== Proteins co-purifying with FLAG-tagged COX4 from human cells lacking COA7 ==

COX4 is a nuclear-encoded subunit of cytochrome c oxidase (complex IV), the last enzyme of the mitochondrial respiratory chain. Human cultured cells lacking both COA7 and COX4 were made to express FLAG-tagged COX4, and anti-FLAG pull-downs were compared with those from COA7-knockout cells without the tagged bait. COA7 is an intermembrane-space assembly factor needed for complex IV to progress beyond its first COX1-containing module, so this experiment shows which partners COX4 can still reach when COA7 is missing.

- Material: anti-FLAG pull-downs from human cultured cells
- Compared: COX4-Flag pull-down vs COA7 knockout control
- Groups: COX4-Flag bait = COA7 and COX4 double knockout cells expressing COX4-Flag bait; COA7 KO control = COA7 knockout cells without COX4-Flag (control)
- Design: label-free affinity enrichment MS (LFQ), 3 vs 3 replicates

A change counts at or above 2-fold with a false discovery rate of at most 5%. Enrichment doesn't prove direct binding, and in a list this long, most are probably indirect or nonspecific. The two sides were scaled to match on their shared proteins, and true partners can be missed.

Of 941 proteins compared, 104 were enriched.

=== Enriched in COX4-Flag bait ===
COX5B: 140-fold, 3/3 agree; COX5A: 110-fold, 3/3 agree; RMND1: 86-fold, 3/3 agree; COX4I1: 62-fold, 3/3 agree; CYC1: 23-fold, 3/3 agree; NDUFA13: 21-fold, 3/3 agree; HCCS: 19-fold, 3/3 agree; HYOU1: 18-fold, 3/3 agree; NDUFB8: 18-fold, 3/3 agree; COX15: 16-fold, 3/3 agree; SLC30A9: 15-fold, 3/3 agree; NDUFA10: 15-fold, 3/3 agree; NDUFB9: 15-fold, 3/3 agree; FAM162A: 14-fold, 3/3 agree; NDUFV1: 14-fold, 3/3 agree; NDUFB5: 12-fold, 3/3 agree; NDUFS1: 11-fold, 3/3 agree; NDUFB10: 10-fold, 3/3 agree.
NDUFC2/NDUFC2-KCTD14: 10-fold, 3/3 agree; NDUFV2: 9.5-fold, 3/3 agree; UQCRB: 9.4-fold, 3/3 agree; DHODH: 8.5-fold, 3/3 agree; NDUFB4: 8.5-fold, 3/3 agree; NDUFA12: 8.2-fold, 3/3 agree; RAC1/RAC3/RAC2: 8.1-fold, 3/3 agree; TIMM50: 7.9-fold, 3/3 agree; LIMA1: 7.7-fold, 3/3 agree; SCO2: 7.6-fold, 3/3 agree; TIMM23/TIMM23B: 6.7-fold, 3/3 agree; GHITM: 6.2-fold, 3/3 agree; NDUFA9: 6.1-fold, 3/3 agree; AGK: 6.1-fold, 3/3 agree; NDUFS2: 6.1-fold, 3/3 agree; SFXN1: 6.1-fold, 3/3 agree; NDUFS7: 6.1-fold, 3/3 agree; UQCRC1: 6-fold, 3/3 agree.
NDUFAF2: 5.8-fold, 3/3 agree; NDUFA8: 5.8-fold, 3/3 agree; UQCRFS1/UQCRFS1P1: 5.6-fold, 3/3 agree; SLC25A24: 5.4-fold, 3/3 agree; UQCRC2: 5.2-fold, 3/3 agree; STOML2: 5.2-fold, 3/3 agree; SLC25A6: 5-fold, 3/3 agree; NDUFA6: 5-fold, 3/3 agree; ABCB7: 4.6-fold, 3/3 agree; SLC25A3: 4.6-fold, 3/3 agree; PNKD: 4.5-fold, 3/3 agree; CORO1C: 4.5-fold, 3/3 agree; NNT: 4.5-fold, 3/3 agree; OXA1L: 4.5-fold, 3/3 agree; SDHB: 4.5-fold, 3/3 agree; SDHA: 4.4-fold, 3/3 agree; NDUFS3: 4.3-fold, 3/3 agree; SLC25A13: 4.3-fold, 3/3 agree.
OCIAD1: 4.1-fold, 3/3 agree; MAIP1: 3.8-fold, 3/3 agree; SLC25A22/SLC25A18: 3.7-fold, 3/3 agree; SLC25A11: 3.5-fold, 3/3 agree; TMEM70: 3.4-fold, 3/3 agree; RAB1A/RAB1B/RAB1C: 3.4-fold, 3/3 agree; PPIF: 3.3-fold, 3/3 agree; SLC25A5: 3.2-fold, 3/3 agree; PGAM5: 3.2-fold, 3/3 agree; SLC25A1: 3.2-fold, 3/3 agree; YME1L1: 3.2-fold, 3/3 agree; PHB2: 3.1-fold, 3/3 agree; ACTG1: 3.1-fold, 3/3 agree; ATP5MF: 3.1-fold, 3/3 agree; GPD2: 3-fold, 2/2 agree; PRDX4: 2.9-fold, 3/3 agree; PHB1: 2.9-fold, 3/3 agree; ATP5ME: 2.9-fold, 2/2 agree.
AFG3L2: 2.9-fold, 3/3 agree; HAX1: 2.8-fold, 3/3 agree; LETM1: 2.8-fold, 3/3 agree; AIFM1: 2.7-fold, 3/3 agree; SLC25A10: 2.7-fold, 3/3 agree; SUCLG2: 2.7-fold, 3/3 agree; HIBADH: 2.7-fold, 3/3 agree; TIMM44: 2.6-fold, 3/3 agree; CFL1/CFL2: 2.6-fold, 2/2 agree; RDH13: 2.5-fold, 3/3 agree; ETFB: 2.5-fold, 3/3 agree; ATP5PO: 2.5-fold, 3/3 agree; ATP5F1A: 2.5-fold, 3/3 agree; TUBB: 2.4-fold, 3/3 agree; ACTA1/ACTC1/ACTG2/…: 2.3-fold, 3/3 agree; DNAJC11: 2.3-fold, 3/3 agree; GRPEL1: 2.3-fold, 3/3 agree; AKAP12: 2.3-fold, 2/2 agree.
RAB5C: 2.2-fold, 3/3 agree; MCU: 2.2-fold, 3/3 agree; DBT: 2.2-fold, 3/3 agree; ECSIT: 2.2-fold, 3/3 agree; GATD3: 2.1-fold, 3/3 agree; MDN1: 2.1-fold, 3/3 agree.

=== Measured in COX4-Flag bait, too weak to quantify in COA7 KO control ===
MT-CO3: 3/3 replicates; COX6C: 3/3 replicates; MT-CO1: 3/3 replicates; SLC25A30: 3/3 replicates; RAB8A: 3/3 replicates; SCO1: 3/3 replicates; NDUFV3: 3/3 replicates; TIMM21: 3/3 replicates.

Many complex IV subunits (COX5A, COX5B, COX6C, MT-CO1, MT-CO3) co-purify with the bait, together with assembly factors such as SCO1, SCO2, COX15 and HCCS, as well as subunits of complexes I and III that may reflect assembly intermediates or respiratory supercomplexes. Components of the TIM23 import machinery (TIMM50, TIMM23, TIMM21) are also enriched, consistent with capture of the bait during import. COA7 is missing from both sides, so these interactions occur in its absence.